## Danio rerio si Sucrase-isomaltase, intestinal [A0AC58HWA7]

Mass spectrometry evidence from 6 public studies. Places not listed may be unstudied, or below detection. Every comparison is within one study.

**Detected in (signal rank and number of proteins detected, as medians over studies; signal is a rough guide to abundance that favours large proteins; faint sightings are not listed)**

gastrointestinal tract	#1 of 1700 (1 study)
gut	#8 of 480 (1 study)
liver	#88 of 700 (1 study)
sperm	#1100 of 4700 (1 study)
larva	#2500 of 6000 (1 study)
larval trunk	#2800 of 6800 (1 study)